Daphnia magna Ras-related protein Rab-18 (APZ42_031203)

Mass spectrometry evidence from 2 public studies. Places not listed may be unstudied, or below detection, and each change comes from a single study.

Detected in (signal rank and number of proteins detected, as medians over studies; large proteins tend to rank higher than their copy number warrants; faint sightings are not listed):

* whole organism; #680 of 2300 (1 study)
* gut; #1200 of 5000 (1 study)
* whole body; #1500 of 4400 (1 study)